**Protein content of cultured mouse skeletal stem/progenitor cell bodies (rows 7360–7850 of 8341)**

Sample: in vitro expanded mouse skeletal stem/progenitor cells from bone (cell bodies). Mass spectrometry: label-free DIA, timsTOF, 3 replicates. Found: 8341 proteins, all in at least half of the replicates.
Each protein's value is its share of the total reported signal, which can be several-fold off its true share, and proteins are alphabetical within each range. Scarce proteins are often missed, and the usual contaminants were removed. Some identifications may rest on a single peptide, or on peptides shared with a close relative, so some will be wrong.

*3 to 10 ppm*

| gene | description |
| --- | --- |
| Abcb1a | ATP-dependent translocase ABCB1 |
| Abhd15 | Protein ABHD15 |
| Abhd17b | Alpha/beta hydrolase domain-containing protein 17B |
| Abhd5 | 1-acylglycerol-3-phosphate O-acyltransferase ABHD5 |
| Abi2 | Abl interactor 2 |
| Acd | Adrenocortical dysplasia protein |
| Actn2 | Alpha-actinin-2 |
| Actr5 | Actin-related protein 5 |
| Acvr1b | Activin receptor type-1B |
| Adat3 | Probable inactive tRNA-specific adenosine deaminase-like protein 3 |
| Adck5 | Uncharacterized aarF domain-containing protein kinase 5 |
| Adcy9 | Adenylate cyclase type 9 |
| Adgra2 | Adhesion G protein-coupled receptor A2 |
| Adgrg1 | Adhesion G-protein coupled receptor G1 |
| Adgrl1 | Adhesion G protein-coupled receptor L1 |
| Aen | Apoptosis-enhancing nuclease |
| Aga | N(4)-(beta-N-acetylglucosaminyl)-L-asparaginase |
| Ahdc1 | Transcription factor Gibbin |
| Akt3 | RAC-gamma serine/threonine-protein kinase |
| Alg14 | UDP-N-acetylglucosamine transferase subunit ALG14 |
| Alpk1 | Alpha-protein kinase 1 |
| Amotl2 | Angiomotin-like protein 2 |
| Anapc10 | Anaphase-promoting complex subunit 10 |
| Angel2 | Protein angel homolog 2 |
| Ank2 | Ankyrin-2 |
| Ank3 | Ankyrin-3 |
| Anks3 | Ankyrin repeat and SAM domain-containing protein 3 |
| Apba1 | Amyloid-beta A4 precursor protein-binding family A member 1 |
| Aqp1 | Aquaporin-1 |
| Arap3 | Arf-GAP with Rho-GAP domain, ANK repeat and PH domain-containing protein 3 |
| Arhgap39 | Rho GTPase-activating protein 39 |
| Arhgef19 | Rho guanine nucleotide exchange factor 19 |
| Arl14ep | ARL14 effector protein |
| Armc6 | Armadillo repeat-containing protein 6 |
| Armcx3 | Armadillo repeat-containing X-linked protein 3 |
| Arv1 | Protein ARV1 |
| Atf7 | Cyclic AMP-dependent transcription factor ATF-7 |
| Atg16l2 | Protein Atg16l2 |
| Avil | Advillin |
| Baiap2l1 | BAR/IMD domain-containing adapter protein 2-like 1 |
| Bbx | HMG box transcription factor BBX |
| Bmpr2 | Bone morphogenetic protein receptor type-2 |
| Bnip3 | BCL2/adenovirus E1B 19 kDa protein-interacting protein 3 |
| Brpf1 | Peregrin |
| C1qtnf6 | Complement C1q tumor necrosis factor-related protein 6 |
| C2cd5 | C2 domain-containing protein 5 |
| Calcoco1 | Calcium-binding and coiled-coil domain-containing protein 1 |
| Capn15 | Calpain-15 |
| Cars2 | Probable cysteine--tRNA ligase, mitochondrial |
| Casc3 | Protein CASC3 |
| Casd1 | N-acetylneuraminate (7)9-O-acetyltransferase |
| Cbr4 | 3-oxoacyl-[acyl-carrier-protein] reductase |
| Ccn4 | CCN family member 4 |
| Ccnk | Cyclin-K |
| Ccr5 | C-C chemokine receptor type 5 |
| Cd22 | B-cell receptor CD22 |
| Cd300lf | CMRF35-like molecule 1 |
| Cd5 | T-cell surface glycoprotein CD5 |
| Cd93 | Complement component C1q receptor |
| Cda | Cytidine deaminase |
| Cdan1 | Codanin-1 |
| Cdk16 | Cyclin-dependent kinase 16 |
| Cdk5rap1 | Mitochondrial tRNA methylthiotransferase CDK5RAP1 |
| Cdyl2 | Chromodomain Y-like protein 2 |
| Cep63 | Centrosomal protein of 63 kDa |
| Cfh | Complement factor H |
| Cgnl1 | Cingulin-like protein 1 |
| Chchd1 | Small ribosomal subunit protein mS37 |
| Chd2 | Chromodomain-helicase-DNA-binding protein 2 |
| Chst11 | Carbohydrate sulfotransferase 11 |
| Clcn6 | H(+)/Cl(-) exchange transporter 6 |
| Clec7a | C-type lectin domain family 7 member A |
| Clock | Circadian locomoter output cycles protein kaput |
| Cmc4 | Cx9C motif-containing protein 4 |
| Cmip | C-Maf-inducing protein |
| Cmtm6 | CKLF-like MARVEL transmembrane domain-containing protein 6 |
| Cnmd | Leukocyte cell-derived chemotaxin 1 |
| Comp | Cartilage oligomeric matrix protein |
| Cops9 | COP9 signalosome complex subunit 9 |
| Coq6 | Ubiquinone biosynthesis monooxygenase COQ6, mitochondrial |
| Cpe | Carboxypeptidase E |
| Cplx2 | Complexin-2 |
| Crabp2 | Cellular retinoic acid-binding protein 2 |
| Crygs | Gamma-crystallin S |
| Csnk1g1 | Casein kinase I isoform gamma-1 |
| Cspg4 | Chondroitin sulfate proteoglycan 4 |
| Ctif | CBP80/20-dependent translation initiation factor |
| Ctsf | Cathepsin F |
| Cwf19l2 | CWF19-like protein 2 |
| Cxadr | Coxsackievirus and adenovirus receptor homolog |
| Cxcl16 | C-X-C motif chemokine 16 |
| Dalrd3 | DALR anticodon-binding domain-containing protein 3 |
| Ddx10 | Probable ATP-dependent RNA helicase DDX10 |
| Ddx50 | ATP-dependent RNA helicase DDX50 |
| Ddx55 | ATP-dependent RNA helicase DDX55 |
| Diaph3 | Protein diaphanous homolog 3 |
| Dipk1a | Divergent protein kinase domain 1A |
| Dnal4 | Dynein axonemal light chain 4 |
| Dusp14 | Dual specificity protein phosphatase 14 |
| Dzip3 | E3 ubiquitin-protein ligase DZIP3 |
| Ebag9 | Receptor-binding cancer antigen expressed on SiSo cells |
| Edem1 | ER degradation-enhancing alpha-mannosidase-like protein 1 |
| Eepd1 | Endonuclease/exonuclease/phosphatase family domain-containing protein 1 |
| Ell | RNA polymerase II elongation factor ELL |
| Emc9 | ER membrane protein complex subunit 9 |
| Emcn | Endomucin |
| Enpep | Glutamyl aminopeptidase |
| Epb42 | Protein 4.2 |
| Epha4 | Ephrin type-A receptor 4 |
| Ephb2 | Ephrin type-B receptor 2 |
| Ephb3 | Ephrin type-B receptor 3 |
| Esrra | Steroid hormone receptor ERR1 |
| Evi2a | Protein EVI2A |
| F8 | Coagulation factor VIII |
| Fam111a | Serine protease FAM111A |
| Fam151b | Protein FAM151B |
| Fastkd5 | FAST kinase domain-containing protein 5, mitochondrial |
| Fbxl12 | F-box/LRR-repeat protein 12 |
| Fbxl4 | F-box/LRR-repeat protein 4 |
| Fbxo21 | F-box only protein 21 |
| Fbxo33 | F-box only protein 33 |
| Fem1al/Fem1aa | Protein fem-1 homolog A-like |
| Ficd | Protein adenylyltransferase FICD |
| Fiz1 | Flt3-interacting zinc finger protein 1 |
| Flcn | Folliculin |
| Flrt2 | Leucine-rich repeat transmembrane protein FLRT2 |
| Fmo5 | Flavin-containing monooxygenase 5 |
| Fmod | Fibromodulin |
| Foxj3 | Forkhead box protein J3 |
| Foxo1 | Forkhead box protein O1 |
| Fzr1 | Fizzy-related protein homolog |
| Galnt3 | Polypeptide N-acetylgalactosaminyltransferase 3 |
| Gdpd5 | Glycerophosphodiester phosphodiesterase domain-containing protein 5 |
| Gfod2 | Glucose-fructose oxidoreductase domain-containing protein 2 |
| Gins3 | DNA replication complex GINS protein PSF3 |
| Gnl3l | Guanine nucleotide-binding protein-like 3-like protein |
| Gpc2 | Glypican-2 |
| Gramd1a | Protein Aster-A |
| Gse1 | Genetic suppressor element 1 |
| Gtpbp2 | GTP-binding protein 2 |
| Gtpbp3 | 5-taurinomethyluridine-[tRNA] synthase subunit GTPB3, mitochondrial |
| Gucy1b1 | Guanylate cyclase soluble subunit beta-1 |
| Has2 | Hyaluronan synthase 2 |
| Haus3 | HAUS augmin-like complex subunit 3 |
| Herpud2 | Homocysteine-responsive endoplasmic reticulum-resident ubiquitin-like domain member 2 protein |
| Hif1an | Hypoxia-inducible factor 1-alpha inhibitor |
| Higd1a | HIG1 domain family member 1A, mitochondrial |
| Hmces | Abasic site processing protein HMCES |
| Hs6st2 | Heparan-sulfate 6-O-sulfotransferase 2 |
| Hspbap1 | HSPB1-associated protein 1 |
| Iba57 | Iron-sulfur cluster assembly factor IBA57, mitochondrial |
| Id3 | DNA-binding protein inhibitor ID-3 |
| Ift122 | Intraflagellar transport protein 122 homolog |
| Ift20 | Intraflagellar transport protein 20 homolog |
| Ift43 | Intraflagellar transport protein 43 homolog |
| Iftap | Intraflagellar transport-associated protein |
| Igfbp3 | Insulin-like growth factor-binding protein 3 |
| Ilrun | Protein ILRUN |
| Incenp | Inner centromere protein |
| Ints12 | Integrator complex subunit 12 |
| Ipo8 | Importin-8 |
| Iqsec2 | IQ motif and SEC7 domain-containing protein 2 |
| Itfg2 | KICSTOR complex protein ITFG2 |
| Jag1 | Protein jagged-1 |
| Jmjd1c | Probable JmjC domain-containing histone demethylation protein 2C |
| Kat2b | Histone acetyltransferase KAT2B |
| Kbtbd4 | Kelch repeat and BTB domain-containing protein 4 |
| Kcnj2 | Inward rectifier potassium channel 2 |
| Kctd3 | BTB/POZ domain-containing protein KCTD3 |
| Kif21a | Kinesin-like protein KIF21A |
| Kif7 | Kinesin-like protein KIF7 |
| Klhl10 | Kelch-like protein 10 |
| Klhl26 | Kelch-like protein 26 |
| Kmt2b | Histone-lysine N-methyltransferase 2B |
| Ksr1 | Kinase suppressor of Ras 1 |
| L2hgdh | L-2-hydroxyglutarate dehydrogenase, mitochondrial |
| Lage3 | EKC/KEOPS complex subunit Lage3 |
| Large1 | Xylosyl- and glucuronyltransferase LARGE1 |
| Ldhd | Probable D-lactate dehydrogenase, mitochondrial |
| Leprotl1 | Leptin receptor overlapping transcript-like 1 |
| Lif | Leukemia inhibitory factor |
| Lin54 | Protein lin-54 homolog |
| Lnx2 | Ligand of Numb protein X 2 |
| Lrrc1 | Leucine-rich repeat-containing protein 1 |
| Lrrc75a | Leucine-rich repeat-containing protein 75A |
| Ly6d | Lymphocyte antigen 6D |
| Lzic | Protein LZIC |
| Maf1 | Repressor of RNA polymerase III transcription MAF1 homolog |
| Manea | Glycoprotein endo-alpha-1,2-mannosidase |
| Map3k3 | Mitogen-activated protein kinase kinase kinase 3 |
| Map3k5 | Mitogen-activated protein kinase kinase kinase 5 |
| Map4k2 | Mitogen-activated protein kinase kinase kinase kinase 2 |
| Mast2 | Microtubule-associated serine/threonine-protein kinase 2 |
| Mbp | Myelin basic protein |
| Mcemp1 | Mast cell-expressed membrane protein 1 |
| Mcf2l | Guanine nucleotide exchange factor DBS |
| Mcoln1 | Mucolipin-1 |
| Mcpt8 | Mast cell protease 8 |
| Med7 | Mediator of RNA polymerase II transcription subunit 7 |
| Metap1d | Methionine aminopeptidase 1D, mitochondrial |
| Mex3c | RNA-binding E3 ubiquitin-protein ligase MEX3C |
| Mfsd6 | Major facilitator superfamily domain-containing protein 6 |
| Mgll | Monoglyceride lipase |
| Mier3 | Mesoderm induction early response protein 3 |
| Mllt10 | Protein AF-10 |
| Mmadhc | Cobalamin trafficking protein CblD |
| Mmp2 | 72 kDa type IV collagenase |
| Mplkip | M-phase-specific PLK1-interacting protein |
| Mpnd | MPN domain-containing protein |
| Mpp2 | MAGUK p55 subfamily member 2 |
| Msantd2 | Myb/SANT-like DNA-binding domain-containing protein 2 |
| Mterf2 | Transcription termination factor 2, mitochondrial |
| Mtfmt | Methionyl-tRNA formyltransferase, mitochondrial |
| Mthfd2l | Bifunctional methylenetetrahydrofolate dehydrogenase/cyclohydrolase 2, mitochondrial |
| Mthfs | 5-formyltetrahydrofolate cyclo-ligase |
| Mtif3 | Translation initiation factor IF-3, mitochondrial |
| Myh7 | Myosin-7 |
| Myl3 | Myosin light chain 3 |
| Myl6b | Myosin light chain 6B |
| Mysm1 | Deubiquitinase MYSM1 |
| N4bp2l1 | NEDD4-binding protein 2-like 1 |
| Naip5 | Baculoviral IAP repeat-containing protein 1e |
| Nckipsd | NCK-interacting protein with SH3 domain |
| Ncoa2 | Nuclear receptor coactivator 2 |
| Ndc80 | Kinetochore protein NDC80 homolog |
| Ndrg3 | Protein NDRG3 |
| Neo1 | Neogenin |
| Neu3 | Sialidase-3 |
| Nfia | Nuclear factor 1 A-type |
| Nfkbia | NF-kappa-B inhibitor alpha |
| Nfkbib | NF-kappa-B inhibitor beta |
| Nipa1 | Magnesium transporter NIPA1 |
| Nol3 | Nucleolar protein 3 |
| Nom1 | Nucleolar MIF4G domain-containing protein 1 |
| Nrros | Transforming growth factor beta activator LRRC33 |
| Nsmce1 | Non-structural maintenance of chromosomes element 1 homolog |
| Nucks1 | Nuclear ubiquitous casein and cyclin-dependent kinase substrate 1 |
| Nudt1 | Oxidized purine nucleoside triphosphate hydrolase |
| Nudt13 | NAD(P)H pyrophosphatase NUDT13, mitochondrial |
| Obi1 | ORC ubiquitin ligase 1 |
| Ociad2 | OCIA domain-containing protein 2 |
| Orc1 | Origin recognition complex subunit 1 |
| P01756 | Ig heavy chain V region MOPC 104E |
| P01896 | H-2 class I histocompatibility antigen, alpha chain |
| Pak3 | Serine/threonine-protein kinase PAK 3 |
| Pard6a | Partitioning defective 6 homolog alpha |
| Pcdhga4 | Protocadherin gamma-A4 |
| Pcnx3 | Pecanex-like protein 3 |
| Pdcd2 | Programmed cell death protein 2 |
| Pde4d | 3',5'-cyclic-AMP phosphodiesterase 4D |
| Pdgfc | Platelet-derived growth factor C |
| Pecam1 | Platelet endothelial cell adhesion molecule |
| Pex11a | Peroxisomal membrane protein 11A |
| Pex12 | Peroxisome assembly protein 12 |
| Pex26 | Peroxisome assembly protein 26 |
| Phf11a | PHD finger protein 11A |
| Pigw | Glucosaminyl-phosphatidylinositol-acyltransferase PIGW |
| Pik3r2 | Phosphatidylinositol 3-kinase regulatory subunit beta |
| Pik3r6 | Phosphoinositide 3-kinase regulatory subunit 6 |
| Pinx1 | PIN2/TERF1-interacting telomerase inhibitor 1 |
| Pkia | cAMP-dependent protein kinase inhibitor alpha |
| Plau | Urokinase-type plasminogen activator |
| Plcb2 | 1-phosphatidylinositol 4,5-bisphosphate phosphodiesterase beta-2 |
| Plekhf2 | Pleckstrin homology domain-containing family F member 2 |
| Plekhg5 | Pleckstrin homology domain-containing family G member 5 |
| Plekhh3 | Pleckstrin homology domain-containing family H member 3 |
| Pls1 | Plastin-1 |
| Plxna2 | Plexin-A2 |
| Plxnb1 | Plexin-B1 |
| Polr1h | DNA-directed RNA polymerase I subunit RPA12 |
| Polrmt | DNA-directed RNA polymerase, mitochondrial |
| Prkce | Protein kinase C epsilon type |
| Prkdc | DNA-dependent protein kinase catalytic subunit |
| Prorp | Mitochondrial ribonuclease P catalytic subunit |
| Pros1 | Vitamin K-dependent protein S |
| Ptp4a3 | Protein tyrosine phosphatase type IVA 3 |
| Ptpn22 | Tyrosine-protein phosphatase non-receptor type 22 |
| Pyroxd2 | Pyridine nucleotide-disulfide oxidoreductase domain-containing protein 2 |
| Q3TTL0 | Uncharacterized protein C3orf38 homolog |
| Q91WD4 | UPF0415 protein C7orf25 homolog |
| Q9D9H8 | Mitochondrial protein C2orf69 homolog |
| Qtrt2 | Queuine tRNA-ribosyltransferase accessory subunit 2 |
| Rab38 | Ras-related protein Rab-38 |
| Rab3a | Ras-related protein Rab-3A |
| Rab3b | Ras-related protein Rab-3B |
| Rab40c | Ras-related protein Rab-40C |
| Rab44 | Ras-related protein Rab-44 |
| Rac3 | Ras-related C3 botulinum toxin substrate 3 |
| Rad17 | Cell cycle checkpoint protein RAD17 |
| Rapgef5 | Rap guanine nucleotide exchange factor 5 |
| Rassf8 | Ras association domain-containing protein 8 |
| Recql | ATP-dependent DNA helicase Q1 |
| Recql5 | ATP-dependent DNA helicase Q5 |
| Reep6 | Receptor expression-enhancing protein 6 |
| Relt | Tumor necrosis factor receptor superfamily member 19L |
| Rfx5 | DNA-binding protein Rfx5 |
| Ring1 | E3 ubiquitin-protein ligase RING1 |
| Riox1 | Ribosomal oxygenase 1 |
| Rnaseh1 | Ribonuclease H1 |
| Rnf123 | E3 ubiquitin-protein ligase RNF123 |
| Rnf135 | E3 ubiquitin-protein ligase RNF135 |
| Rnf150 | RING finger protein 150 |
| Rnf5 | E3 ubiquitin-protein ligase RNF5 |
| Rnf6 | E3 ubiquitin-protein ligase RNF6 |
| Rpgrip1 | X-linked retinitis pigmentosa GTPase regulator-interacting protein 1 |
| Rpgrip1l | Protein fantom |
| Rreb1 | Ras-responsive element-binding protein 1 |
| Rtn1 | Reticulon-1 |
| Rxylt1 | Ribitol-5-phosphate xylosyltransferase 1 |
| Ryr1 | Ryanodine receptor 1 |
| S100a16 | Protein S100-A16 |
| Sav1 | Protein salvador homolog 1 |
| Sema4a | Semaphorin-4A |
| Setd1b | Histone-lysine N-methyltransferase SETD1B |
| Setd2 | Histone-lysine N-methyltransferase SETD2 |
| Setx | Probable helicase senataxin |
| Sgms2 | Phosphatidylcholine:ceramide cholinephosphotransferase 2 |
| Sh2b1 | SH2B adapter protein 1 |
| Sh2b2 | SH2B adapter protein 2 |
| Sh3rf1 | E3 ubiquitin-protein ligase SH3RF1 |
| Shprh | E3 ubiquitin-protein ligase SHPRH |
| Siae | Sialate O-acetylesterase |
| Sik2 | Serine/threonine-protein kinase SIK2 |
| Sinhcaf | SIN3-HDAC complex-associated factor |
| Slc14a1 | Urea transporter 1 |
| Slc16a6 | Monocarboxylate transporter 7 |
| Slc30a9 | Proton-coupled zinc antiporter SLC30A9, mitochondrial |
| Slc35c2 | Solute carrier family 35 member C2 |
| Slc38a4 | Sodium-coupled neutral amino acid transporter 4 |
| Slc40a1 | Ferroportin |
| Slc41a2 | Solute carrier family 41 member 2 |
| Slc43a1 | Large neutral amino acids transporter small subunit 3 |
| Slc66a1 | Lysosomal amino acid transporter 1 homolog |
| Slco3a1 | Solute carrier organic anion transporter family member 3A1 |
| Slx4ip | Protein SLX4IP |
| Smap1 | Stromal membrane-associated protein 1 |
| Smg6 | Telomerase-binding protein EST1A |
| Smyd3 | Histone-lysine N-methyltransferase SMYD3 |
| Snx10 | Sorting nexin-10 |
| Snx13 | Sorting nexin-13 |
| Snx32 | Sorting nexin-32 |
| Sppl2b | Signal peptide peptidase-like 2B |
| Spsb2 | SPRY domain-containing SOCS box protein 2 |
| Srpx2 | Sushi repeat-containing protein SRPX2 |
| Srr | Serine racemase |
| Stard13 | StAR-related lipid transfer protein 13 |
| Stard7 | StAR-related lipid transfer protein 7, mitochondrial |
| Styxl2 | Serine/threonine/tyrosine-interacting-like protein 2 |
| Sult1c1 | Sulfotransferase 1C1 |
| Susd6 | Sushi domain-containing protein 6 |
| Tada3 | Transcriptional adapter 3 |
| Tanc2 | Protein TANC2 |
| Tbc1d31 | TBC1 domain family member 31 |
| Tbc1d32 | Protein broad-minded |
| Tcf3 | Transcription factor E2-alpha |
| Them4 | Acyl-coenzyme A thioesterase THEM4 |
| Tia1 | Cytotoxic granule associated RNA binding protein TIA1 |
| Tiam1 | Rho guanine nucleotide exchange factor TIAM1 |
| Tm7sf2 | Delta(14)-sterol reductase TM7SF2 |
| Tmem131l | Transmembrane protein 131-like |
| Tmem38a | Trimeric intracellular cation channel type A |
| Tmem40 | Transmembrane protein 40 |
| Tnfrsf22 | Tumor necrosis factor receptor superfamily member 22 |
| Top3b | DNA topoisomerase 3-beta-1 |
| Trappc2 | Trafficking protein particle complex subunit 2 |
| Trim2 | Tripartite motif-containing protein 2 |
| Trpm4 | Transient receptor potential cation channel subfamily M member 4 |
| Tstd2 | Thiosulfate sulfurtransferase/rhodanese-like domain-containing protein 2 |
| Ttc7b | Tetratricopeptide repeat protein 7B |
| Ttc9c | Tetratricopeptide repeat protein 9C |
| Ttf2 | Transcription termination factor 2 |
| Ttk | Dual specificity protein kinase TTK |
| Txndc16 | Thioredoxin domain-containing protein 16 |
| Tyrobp | TYRO protein tyrosine kinase-binding protein |
| Usp12 | Ubiquitin carboxyl-terminal hydrolase 12 |
| Usp28 | Ubiquitin carboxyl-terminal hydrolase 28 |
| Usp38 | Ubiquitin carboxyl-terminal hydrolase 38 |
| Utp3 | Something about silencing protein 10 |
| Vangl1 | Vang-like protein 1 |
| Vegfa | Vascular endothelial growth factor A, long form |
| Wdr47 | WD repeat-containing protein 47 |
| Wdr53 | WD repeat-containing protein 53 |
| Wdr62 | WD repeat-containing protein 62 |
| Wdsub1 | WD repeat, SAM and U-box domain-containing protein 1 |
| Wipf2 | WAS/WASL-interacting protein family member 2 |
| Wnt5b | Protein Wnt-5b |
| Yrdc | Threonylcarbamoyl-AMP synthase |
| Zc3h10 | Zinc finger CCCH domain-containing protein 10 |
| Zcchc9 | Zinc finger CCHC domain-containing protein 9 |
| Zdhhc16 | Palmitoyltransferase ZDHHC16 |
| Zdhhc18 | Palmitoyltransferase ZDHHC18 |
| Zfp809 | Zinc finger protein 809 |
| Znf740 | Zinc finger protein 740 |
| Zranb2 | Zinc finger Ran-binding domain-containing protein 2 |
| Zscan26 | Zinc finger and SCAN domain-containing protein 26 |
| Zswim6 | Zinc finger SWIM domain-containing protein 6 |

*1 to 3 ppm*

| gene name | description |
| --- | --- |
| Abhd14a | Protein ABHD14A |
| Afm | Afamin |
| Aftph | Aftiphilin |
| Ak6 | Adenylate kinase isoenzyme 6 |
| Akna | Microtubule organization protein AKNA |
| Aplf | Aprataxin and PNK-like factor |
| Arhgef5 | Rho guanine nucleotide exchange factor 5 |
| Aste1 | Single-strand DNA endonuclease ASTE1 |
| Asxl2 | Putative Polycomb group protein ASXL2 |
| Atg4c | Cysteine protease ATG4C |
| Atp8b2 | Phospholipid-transporting ATPase ID |
| Bri3 | Membrane protein BRI3 |
| Brms1 | Breast cancer metastasis-suppressor 1 homolog |
| Bscl2 | Seipin |
| Ccn5 | CCN family member 5 |
| Ccr3 | Probable C-C chemokine receptor type 3 |
| Cenpe | Centromere-associated protein E |
| Col14a1 | Collagen alpha-1(XIV) chain |
| Csf2rb | Cytokine receptor common subunit beta |
| Dennd5b | DENN domain-containing protein 5B |
| Depdc5 | GATOR1 complex protein DEPDC5 |
| Dhrs7c | Dehydrogenase/reductase SDR family member 7C |
| Dnajb9 | DnaJ homolog subfamily B member 9 |
| Dph7 | Diphthine methyltransferase |
| Dram1 | DNA damage-regulated autophagy modulator protein 1 |
| Ebf3/Ebf1 | Transcription factor COE3 |
| Elf1 | ETS-related transcription factor Elf-1 |
| Elp4 | Elongator complex protein 4 |
| Eral1 | GTPase Era, mitochondrial |
| Erf | ETS domain-containing transcription factor ERF |
| Eva1b | Protein eva-1 homolog B |
| Fam222b | Protein FAM222B |
| Fbxo2 | F-box only protein 2 |
| Fchsd2 | F-BAR and double SH3 domains protein 2 |
| Gpr143 | G-protein coupled receptor 143 |
| Gpr39 | G-protein coupled receptor 39 |
| Gtpbp10 | GTP-binding protein 10 |
| Gtse1 | G2 and S phase-expressed protein 1 |
| Hikeshi | Protein Hikeshi |
| Ift172 | Intraflagellar transport protein 172 homolog |
| Igsf10 | Immunoglobulin superfamily member 10 |
| Ing5 | Inhibitor of growth protein 5 |
| Klhdc3 | Kelch domain-containing protein 3 |
| Klhl18 | Kelch-like protein 18 |
| Kmt5a | N-lysine methyltransferase KMT5A |
| Lrp5 | Low-density lipoprotein receptor-related protein 5 |
| Lrrc8b | Volume-regulated anion channel subunit LRRC8B |
| Mgat4a | Alpha-1,3-mannosyl-glycoprotein 4-beta-N-acetylglucosaminyltransferase A |
| Mmp12 | Macrophage metalloelastase |
| Mtmr1 | Phosphatidylinositol-3-phosphate phosphatase MTMR1 |
| Neurl3 | E3 ubiquitin-protein ligase NEURL3 |
| Nhsl2 | NHS-like protein 2 |
| Nr2c1 | Nuclear receptor subfamily 2 group C member 1 |
| Nudt22 | Uridine diphosphate glucose pyrophosphatase NUDT22 |
| Odf2 | Outer dense fiber protein 2 |
| Ogfrl1 | Opioid growth factor receptor-like protein 1 |
| Otub2 | Ubiquitin thioesterase OTUB2 |
| Otud3 | OTU domain-containing protein 3 |
| Pcnt | Pericentrin |
| Plekhg2 | Pleckstrin homology domain-containing family G member 2 |
| R3hdm4 | R3H domain-containing protein 4 |
| Rab19 | Ras-related protein Rab-19 |
| Resf1 | Retroelement silencing factor 1 |
| Rest | RE1-silencing transcription factor |
| Rffl | E3 ubiquitin-protein ligase rififylin |
| Rhoj | Rho-related GTP-binding protein RhoJ |
| Rnase4 | Ribonuclease 4 |
| Rnf10 | E3 ubiquitin-protein ligase RNF10 |
| Rnf13 | E3 ubiquitin-protein ligase RNF13 |
| Ror1 | Inactive tyrosine-protein kinase transmembrane receptor ROR1 |
| S100a1 | Protein S100-A1 |
| S1pr2 | Sphingosine 1-phosphate receptor 2 |
| Samd8 | Sphingomyelin synthase-related protein 1 |
| Sarm1 | NAD(+) hydrolase SARM1 |
| Sfrp4 | Secreted frizzled-related sequence protein 4 |
| Slc25a30/Slc25a14 | Kidney mitochondrial carrier protein 1 |
| Slc2a9 | Solute carrier family 2, facilitated glucose transporter member 9 |
| Slc9a7 | Sodium/hydrogen exchanger 7 |
| Smim14 | Small integral membrane protein 14 |
| Smurf1 | E3 ubiquitin-protein ligase SMURF1 |
| Smyd4 | Protein-lysine N-methyltransferase SMYD4 |
| Spty2d1 | Protein SPT2 homolog |
| Tcn2 | Transcobalamin-2 |
| Tdp2 | Tyrosyl-DNA phosphodiesterase 2 |
| Tlr5 | Toll-like receptor 5 |
| Tmtc4 | Protein O-mannosyl-transferase TMTC4 |
| Trpv4 | Transient receptor potential cation channel subfamily V member 4 |
| Usp22 | Ubiquitin carboxyl-terminal hydrolase 22 |
| Usp45 | Ubiquitin carboxyl-terminal hydrolase 45 |
| Yipf1 | Protein YIPF1 |
| Yod1 | Ubiquitin thioesterase OTU1 |
| Zcchc8 | Zinc finger CCHC domain-containing protein 8 |
| Zfyve27 | Protrudin |
| Zhx2 | Zinc fingers and homeoboxes protein 2 |
| Znf532 | Zinc finger protein 532 |